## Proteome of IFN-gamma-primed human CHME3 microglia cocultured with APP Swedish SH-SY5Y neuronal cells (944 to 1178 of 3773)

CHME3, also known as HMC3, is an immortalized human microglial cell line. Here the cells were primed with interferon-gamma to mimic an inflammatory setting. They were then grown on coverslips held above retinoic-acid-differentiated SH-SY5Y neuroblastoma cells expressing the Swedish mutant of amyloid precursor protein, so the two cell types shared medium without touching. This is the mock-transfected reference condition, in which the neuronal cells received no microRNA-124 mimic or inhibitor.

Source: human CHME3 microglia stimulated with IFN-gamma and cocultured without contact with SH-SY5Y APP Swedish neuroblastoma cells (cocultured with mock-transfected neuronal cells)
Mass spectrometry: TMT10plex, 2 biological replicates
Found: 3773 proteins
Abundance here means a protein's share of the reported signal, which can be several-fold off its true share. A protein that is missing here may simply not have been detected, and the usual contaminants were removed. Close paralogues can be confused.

944. VTI1A Vesicle transport through interaction with t-SNAREs homolog 1A [Q96AJ9]  0.029%
945. GRIPAP1 GRIP1-associated protein 1 [A0A075B793]  0.029%
946. HSD17B4 Peroxisomal multifunctional enzyme type 2 [P51659]  0.029%
947. ARFIP1 Arfaptin-1 [P53367]  0.029%
948. TTN Titin [Q8WZ42]  0.029%
949. RPS25 Small ribosomal subunit protein eS25 [P62851]  0.029%
950. SRSF10 Serine/arginine-rich splicing factor 10 [O75494]  0.029%
951. PSMB6 Proteasome subunit beta type-6 [P28072]  0.029%
952. RB1 Retinoblastoma-associated protein [P06400]  0.029%
953. SNRPF Small nuclear ribonucleoprotein F [P62306]  0.029%
954. ETFB Electron transfer flavoprotein subunit beta [P38117]  0.029%
955. TXNDC5 Thioredoxin domain-containing protein 5 [Q8NBS9]  0.029%
956. EIF4G3 Eukaryotic translation initiation factor 4 gamma 3 [A0A0A0MSA7]  0.029%
957. APEX1 DNA-(apurinic or apyrimidinic site) lyase [G3V3M6]  0.029%
958. TMED9 Transmembrane emp24 domain-containing protein 9 [Q9BVK6]  0.029%
959. PLOD1 Procollagen-lysine,2-oxoglutarate 5-dioxygenase 1 [Q02809]  0.029%
960. WNT5A Protein Wnt [C9J8I8]  0.029%
961. UTP14A U3 small nucleolar RNA-associated protein 14 homolog A [Q9BVJ6]  0.029%
962. MYO9B Unconventional myosin-IXb [Q13459]  0.029%
963. SLIRP SRA stem-loop-interacting RNA-binding protein, mitochondrial [Q9GZT3]  0.029%
964. RAI14 Ankycorbin [Q9P0K7]  0.029%
965. TFG Protein TFG [C9JJP5]  0.029%
966. NOP2 28S rRNA (cytosine(4447)-C(5))-methyltransferase [P46087]  0.028%
967. CLPX ATP-dependent clpX-like chaperone, mitochondrial [O76031]  0.028%
968. FHL2 Four and a half LIM domains protein 2 [A0A0A0MSG2]  0.028%
969. FLOT2 Flotillin-2 [E7EMK3]  0.028%
970. DNAJB1 DnaJ homolog subfamily B member 1 [P25685]  0.028%
971. MRPS6 Small ribosomal subunit protein bS6m [P82932]  0.028%
972. PFN1 Profilin-1 [P07737]  0.028%
973. RRS1 Ribosome biogenesis regulatory protein homolog [Q15050]  0.028%
974. CDC27 Cell division cycle 27, isoform CRA_c [G5EA36]  0.028%
975. NIBAN1 Protein Niban 1 [Q9BZQ8]  0.028%
976. SNX2 Sorting nexin-2 [O60749]  0.028%
977. EEF1B2 Elongation factor 1-beta [P24534]  0.028%
978. FARSA Phenylalanine--tRNA ligase alpha subunit [Q9Y285]  0.028%
979. RAB7A Ras-related protein Rab-7a [C9J4V0]  0.028%
980. SDCBP Syntenin-1 [B4DHN5]  0.028%
981. HEBP1 Heme-binding protein 1 [Q9NRV9]  0.028%
982. NIF3L1 NIF3-like protein 1 [Q9GZT8]  0.028%
983. NUP205 Nuclear pore complex protein Nup205 [Q92621]  0.028%
984. PRPF40A Pre-mRNA-processing factor 40 homolog A [O75400]  0.028%
985. DDX20 Probable ATP-dependent RNA helicase DDX20 [Q9UHI6]  0.028%
986. EIF2S3 Eukaryotic translation initiation factor 2 subunit 3 [P41091]  0.028%
987. SRI Sorcin [C9J0K6]  0.028%
988. DNAJC2 DnaJ homolog subfamily C member 2 [Q99543]  0.028%
989. PDHA1 Pyruvate dehydrogenase E1 component subunit alpha, somatic form, mitochondrial [P08559]  0.028%
990. HCFC1 Host cell factor 1 [A6NEM2]  0.028%
991. BAZ1A Bromodomain adjacent to zinc finger domain protein 1A [Q9NRL2]  0.028%
992. DBNL Drebrin-like protein [B4DDD6]  0.028%
993. CAPRIN1 Caprin-1 [Q14444]  0.028%
994. MAGT1 Magnesium transporter protein 1 [A0A087WU53]  0.028%
995. RBM28 RNA-binding protein 28 [Q9NW13]  0.028%
996. DCXR L-xylulose reductase [J3KS22]  0.028%
997. PNP Purine nucleoside phosphorylase [P00491]  0.028%
998. ELMO2 Engulfment and cell motility protein 2 [Q5JVZ5]  0.028%
999. LIN7C Lin-7 homolog C (C. elegans), isoform CRA_b [G3V1D4]  0.028%
1000. DNAJA2 DnaJ homolog subfamily A member 2 [O60884]  0.028%
1001. GSDMD Gasdermin domain containing 1, isoform CRA_d [G3V1A6]  0.028%
1002. RAB3B Ras-related protein Rab-3B [P20337]  0.028%
1003. SYNE2 Nesprin-2 [Q8WXH0]  0.027%
1004. IGF2BP1 Insulin-like growth factor 2 mRNA-binding protein 1 [Q9NZI8]  0.027%
1005. PPIG Peptidyl-prolyl cis-trans isomerase G [Q13427]  0.027%
1006. OGDH 2-oxoglutarate dehydrogenase, mitochondrial [A0A0D9SFS3]  0.027%
1007. PEX3 Peroxisomal biogenesis factor 3 [P56589]  0.027%
1008. RBM22 Pre-mRNA-splicing factor RBM22 [Q9NW64]  0.027%
1009. MYLK Myosin light chain kinase, smooth muscle [Q15746]  0.027%
1010. PLS3 Plastin-3 [P13797]  0.027%
1011. RACGAP1 Rac GTPase-activating protein 1 [Q9H0H5]  0.027%
1012. THOP1 Thimet oligopeptidase [P52888]  0.027%
1013. ISY1 Pre-mRNA-splicing factor ISY1 homolog [Q9ULR0]  0.027%
1014. GNL1 Guanine nucleotide-binding protein-like 1 [P36915]  0.027%
1015. MAN2B1 Lysosomal alpha-mannosidase [O00754]  0.027%
1016. TPX2 Targeting protein for Xklp2 [Q9ULW0]  0.027%
1017. PPP1R18 Phostensin [A0A0G2JHC2]  0.027%
1018. SLC25A3 Solute carrier family 25 member 3 [Q00325]  0.027%
1019. LETM1 Mitochondrial proton/calcium exchanger protein [O95202]  0.027%
1020. CLPB Mitochondrial disaggregase [Q9H078]  0.027%
1021. TRIR Telomerase RNA component interacting RNase [Q9BQ61]  0.027%
1022. PPA1 Inorganic pyrophosphatase [Q15181]  0.027%
1023. DDX24 ATP-dependent RNA helicase DDX24 [G3V529]  0.027%
1024. APRT Adenine phosphoribosyltransferase [H3BQF1]  0.027%
1025. SRA1 Steroid receptor RNA activator 1 [Q9HD15]  0.027%
1026. PELO Protein pelota homolog [Q9BRX2]  0.027%
1027. PSMB10 Proteasome subunit beta type-10 [P40306]  0.027%
1028. XPO7 Exportin-7 [E7ESC6]  0.027%
1029. LRRC59 Leucine-rich repeat-containing protein 59 [Q96AG4]  0.027%
1030. RBM34 RNA-binding protein 34 [P42696]  0.027%
1031. FNBP1L Formin-binding protein 1-like [Q5T0N5]  0.027%
1032. AUP1 Lipid droplet-regulating VLDL assembly factor AUP1 [Q9Y679]  0.027%
1033. WDR3 WD repeat-containing protein 3 [Q9UNX4]  0.027%
1034. P0DN79 Cystathionine beta-synthase-like protein  0.027%
1035. CCAR1 Cell division cycle and apoptosis regulator protein 1 [Q8IX12]  0.027%
1036. RBM10 RNA-binding protein 10 [P98175]  0.027%
1037. SCRN1 Secernin-1 [Q12765]  0.027%
1038. IDH2 Isocitrate dehydrogenase [NADP], mitochondrial [P48735]  0.027%
1039. SMARCC2 SWI/SNF complex subunit SMARCC2 [F8VXC8]  0.027%
1040. PXN Paxillin [F5GZ78]  0.027%
1041. ATP6V1C1 V-type proton ATPase subunit C 1 [P21283]  0.027%
1042. TYMS Thymidylate synthase [P04818]  0.026%
1043. GNE Bifunctional UDP-N-acetylglucosamine 2-epimerase/N-acetylmannosamine kinase [Q9Y223]  0.026%
1044. ARPC2 Actin-related protein 2/3 complex subunit 2 [O15144]  0.026%
1045. MACROH2A1 Core histone macro-H2A.1 [O75367]  0.026%
1046. THYN1 Thymocyte nuclear protein 1 [Q9P016]  0.026%
1047. PLCG1 1-phosphatidylinositol 4,5-bisphosphate phosphodiesterase gamma-1 [P19174]  0.026%
1048. M6PR Cation-dependent mannose-6-phosphate receptor [P20645]  0.026%
1049. RAB8A Ras-related protein Rab-8A [P61006]  0.026%
1050. RAN GTP-binding nuclear protein Ran [B5MDF5]  0.026%
1051. IKBIP Inhibitor of nuclear factor kappa-B kinase-interacting protein [Q70UQ0]  0.026%
1052. BPTF Nucleosome-remodeling factor subunit BPTF [Q12830]  0.026%
1053. DYNC1LI1 Cytoplasmic dynein 1 light intermediate chain 1 [E9PHI6]  0.026%
1054. TXN Thioredoxin [P10599]  0.026%
1055. VDAC1 Non-selective voltage-gated ion channel VDAC1 [P21796]  0.026%
1056. IARS2 Isoleucine--tRNA ligase, mitochondrial [Q9NSE4]  0.026%
1057. SEC31A Protein transport protein Sec31A [D6REX3]  0.026%
1058. NUF2 Kinetochore protein Nuf2 [Q9BZD4]  0.026%
1059. ATXN2 Ataxin-2 [F8VQP2]  0.026%
1060. CAT Catalase [P04040]  0.026%
1061. TNKS1BP1 182 kDa tankyrase-1-binding protein [Q9C0C2]  0.026%
1062. TIMM50 Mitochondrial import inner membrane translocase subunit TIM50 [Q3ZCQ8]  0.026%
1063. TRIM25 E3 ubiquitin/ISG15 ligase TRIM25 [Q14258]  0.026%
1064. TWF1 Twinfilin-1 [Q12792]  0.026%
1065. ANP32B Acidic leucine-rich nuclear phosphoprotein 32 family member B [Q92688]  0.026%
1066. STXBP1 Syntaxin-binding protein 1 [P61764]  0.026%
1067. DIS3 Exosome complex exonuclease RRP44 [Q9Y2L1]  0.026%
1068. SAE1 SUMO-activating enzyme subunit 1 [Q9UBE0]  0.026%
1069. TMEM214 Transmembrane protein 214 [Q6NUQ4]  0.026%
1070. STX7 Syntaxin-7 [O15400]  0.026%
1071. SMAD4 Mothers against decapentaplegic homolog [K7EIU8]  0.026%
1072. RPAP3 RNA polymerase II-associated protein 3 [Q9H6T3]  0.026%
1073. PCYT2 Ethanolamine-phosphate cytidylyltransferase [Q99447]  0.026%
1074. AKT1 RAC-alpha serine/threonine-protein kinase [P31749]  0.026%
1075. NDUFAF4 NADH dehydrogenase [ubiquinone] 1 alpha subcomplex assembly factor 4 [Q9P032]  0.026%
1076. SAMD9 Sterile alpha motif domain-containing protein 9 [Q5K651]  0.026%
1077. CAV1 Caveolin [E9PCT5]  0.026%
1078. USP15 Ubiquitin carboxyl-terminal hydrolase 15 [Q9Y4E8]  0.026%
1079. NEFL Neurofilament light polypeptide [P07196]  0.026%
1080. GALK1 Galactokinase [P51570]  0.026%
1081. S100A13 Protein S100-A13 [Q99584]  0.026%
1082. CLIC1 Chloride intracellular channel protein 1 [O00299]  0.026%
1083. CLCC1 Chloride channel CLIC-like protein 1 [Q96S66]  0.026%
1084. TBCD Tubulin-specific chaperone D [J3KR97]  0.026%
1085. PRPF38B Pre-mRNA-splicing factor 38B [Q5VTL8]  0.026%
1086. RNASEH2B Ribonuclease H2 subunit B [A0A087WXR7]  0.026%
1087. IPO7 Importin-7 [O95373]  0.026%
1088. SFXN3 Sideroflexin [A0A0A0MS41]  0.025%
1089. PC Pyruvate carboxylase, mitochondrial [P11498]  0.025%
1090. SEC61A1 Protein transport protein Sec61 subunit alpha isoform 1 [B4DR61]  0.025%
1091. STK10 Serine/threonine-protein kinase 10 [O94804]  0.025%
1092. CC2D1A Coiled-coil and C2 domain-containing protein 1A [Q6P1N0]  0.025%
1093. RAB32 Ras-related protein Rab-32 [Q13637]  0.025%
1094. CHMP1A Charged multivesicular body protein 1a [F8VUA2]  0.025%
1095. RBMX RNA-binding motif protein, X chromosome [P38159]  0.025%
1096. OGA Protein O-GlcNAcase [O60502]  0.025%
1097. PUM3 Pumilio homolog 3 [Q15397]  0.025%
1098. PPAN Protein PPAN-P2RY11 [A0A0A6YYI3]  0.025%
1099. LSM7 U6 snRNA-associated Sm-like protein LSm7 [Q9UK45]  0.025%
1100. BCAS2 Pre-mRNA-splicing factor SPF27 [O75934]  0.025%
1101. CCDC124 Coiled-coil domain-containing protein 124 [Q96CT7]  0.025%
1102. TIMM44 Mitochondrial import inner membrane translocase subunit TIM44 [M0QXU7]  0.025%
1103. OSBP Oxysterol-binding protein 1 [P22059]  0.025%
1104. VAV2 Guanine nucleotide exchange factor VAV2 [P52735]  0.025%
1105. ERBIN Erbin [Q96RT1]  0.025%
1106. CAPG Macrophage-capping protein [P40121]  0.025%
1107. EIF3E Eukaryotic translation initiation factor 3 subunit E [P60228]  0.025%
1108. GTPBP4 GTP-binding protein 4 [Q9BZE4]  0.025%
1109. NOP58 Nucleolar protein 58 [Q9Y2X3]  0.025%
1110. PFKM ATP-dependent 6-phosphofructokinase, muscle type [P08237]  0.025%
1111. RPS15A 40S ribosomal protein S15a [I3L3P7]  0.025%
1112. TMEM41B Transmembrane protein 41B [Q5BJD5]  0.025%
1113. NUCB1 Nucleobindin-1 [Q02818]  0.025%
1114. FAM3C Protein FAM3C [Q92520]  0.025%
1115. DDX6 Probable ATP-dependent RNA helicase DDX6 [P26196]  0.025%
1116. PRP4K Serine/threonine-protein kinase PRP4 homolog [Q13523]  0.025%
1117. DNAJC11 DnaJ homolog subfamily C member 11 [Q9NVH1]  0.025%
1118. DDX54 ATP-dependent RNA helicase DDX54 [Q8TDD1]  0.025%
1119. TASOR Protein TASOR [Q9UK61]  0.025%
1120. POR NADPH--cytochrome P450 reductase [H0Y4R2]  0.025%
1121. HEXA Beta-hexosaminidase [H3BP20]  0.025%
1122. GNAI3 Guanine nucleotide-binding protein G(i) subunit alpha-3 [P08754]  0.025%
1123. CAPZA1 F-actin-capping protein subunit alpha-1 [P52907]  0.025%
1124. NEFM Neurofilament medium polypeptide [E7EMV2]  0.025%
1125. MBP Myelin basic protein [A8MZH3]  0.025%
1126. CNOT1 CCR4-NOT transcription complex subunit 1 [A5YKK6]  0.025%
1127. PTGES2 Prostaglandin E synthase 2 [A6NHH0]  0.025%
1128. G6PD Glucose-6-phosphate 1-dehydrogenase [P11413]  0.025%
1129. DHCR7 7-dehydrocholesterol reductase [Q9UBM7]  0.025%
1130. CTTNBP2NL CTTNBP2 N-terminal-like protein [Q9P2B4]  0.025%
1131. KIF5C Kinesin heavy chain isoform 5C [O60282]  0.025%
1132. PSMD12 26S proteasome non-ATPase regulatory subunit 12 [O00232]  0.025%
1133. TGOLN2 Trans-Golgi network integral membrane protein 2 [O43493]  0.025%
1134. APMAP Adipocyte plasma membrane-associated protein [H0Y512]  0.025%
1135. MTPN Myotrophin [P58546]  0.025%
1136. FAM98B Protein FAM98B [Q52LJ0]  0.025%
1137. MAPK1 Mitogen-activated protein kinase 1 [P28482]  0.025%
1138. RCC1 Regulator of chromosome condensation [C9JW69]  0.025%
1139. GSTO1 Glutathione S-transferase omega-1 [P78417]  0.025%
1140. EPS8L2 Epidermal growth factor receptor kinase substrate 8-like protein 2 [Q9H6S3]  0.025%
1141. GSK3B Glycogen synthase kinase-3 beta [P49841]  0.025%
1142. AP3D1 AP-3 complex subunit delta-1 [O14617]  0.025%
1143. GBP2 Guanylate-binding protein 2 [P32456]  0.025%
1144. AIP AH receptor-interacting protein [O00170]  0.025%
1145. RUFY1 RUN and FYVE domain-containing protein 1 [Q96T51]  0.025%
1146. AHCY Adenosylhomocysteinase [P23526]  0.024%
1147. DDX3X ATP-dependent RNA helicase DDX3X [A0A0D9SF53]  0.024%
1148. MYO6 Unconventional myosin-VI [A0A0A0MRM8]  0.024%
1149. CSTF3 Cleavage stimulation factor subunit 3 [Q12996]  0.024%
1150. ZFYVE21 Zinc finger FYVE domain-containing protein 21 [Q9BQ24]  0.024%
1151. PACSIN3 Protein kinase C and casein kinase substrate in neurons protein 3 [Q9UKS6]  0.024%
1152. MDN1 Midasin [Q9NU22]  0.024%
1153. PKN2 Serine/threonine-protein kinase N2 [Q16513]  0.024%
1154. AQR RNA helicase aquarius [O60306]  0.024%
1155. HMGN3 High mobility group nucleosome-binding domain-containing protein 3 [Q15651]  0.024%
1156. GOLGA2 Golgin subfamily A member 2 [Q08379]  0.024%
1157. MYL6 Myosin light polypeptide 6 [F8W1R7]  0.024%
1158. POLR2B DNA-directed RNA polymerase subunit beta [C9J2Y9]  0.024%
1159. SEC22B Vesicle-trafficking protein SEC22b [O75396]  0.024%
1160. PPP4R2 Serine/threonine-protein phosphatase 4 regulatory subunit 2 [Q9NY27]  0.024%
1161. CUL2 Cullin-2 [A0A0A0MTN0]  0.024%
1162. LBR Delta(14)-sterol reductase LBR [Q14739]  0.024%
1163. CPD Carboxypeptidase D [O75976]  0.024%
1164. CTR9 RNA polymerase-associated protein CTR9 homolog [Q6PD62]  0.024%
1165. SON Protein SON [P18583]  0.024%
1166. PTCD3 Small ribosomal subunit protein mS39 [Q96EY7]  0.024%
1167. CBR1 Carbonyl reductase [NADPH] 1 [P16152]  0.024%
1168. PRKCSH Glucosidase 2 subunit beta [K7ELL7]  0.024%
1169. TRNT1 CCA tRNA nucleotidyltransferase 1, mitochondrial [Q96Q11]  0.024%
1170. PLAA Phospholipase A-2-activating protein [Q9Y263]  0.024%
1171. ITPA Inosine triphosphate pyrophosphatase [Q9BY32]  0.024%
1172. ADRM1 Proteasomal ubiquitin receptor ADRM1 [A0A087WX59]  0.024%
1173. GORASP2 Golgi reassembly-stacking protein 2 [Q9H8Y8]  0.024%
1174. KPNA6 Importin subunit alpha-7 [O60684]  0.024%
1175. SRPRA Signal recognition particle receptor subunit alpha [P08240]  0.024%
1176. TMED5 Transmembrane emp24 domain-containing protein 5 [Q9Y3A6]  0.024%
1177. KIF3A Kinesin-like protein [A0A087X011]  0.024%
1178. PES1 Pescadillo homolog [B5MCF9]  0.024%